Title: Xenopus tropicalis rps6ka1 (non-specific serine/threonine protein kinase)

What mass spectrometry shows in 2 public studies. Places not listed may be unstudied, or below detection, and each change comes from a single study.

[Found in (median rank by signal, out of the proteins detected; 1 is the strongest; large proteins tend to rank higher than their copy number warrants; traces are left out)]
* toe tip with claw: no. 710 of 2100 (1 study)
* back skin: no. 1400 of 2100 (1 study)
* toe tip: no. 1500 of 2300 (1 study)

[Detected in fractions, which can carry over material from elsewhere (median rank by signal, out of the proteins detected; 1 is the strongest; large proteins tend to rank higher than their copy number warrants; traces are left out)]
* skin, stratum corneum: no. 260 of 1200 (1 study)

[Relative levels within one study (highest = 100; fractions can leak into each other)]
* toe tip with claw 100, back skin 24, toe tip 14

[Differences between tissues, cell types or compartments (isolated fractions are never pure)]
* clawed inner toe tips vs back skin — Xenopus tropicalis — 4.1× higher (n=3)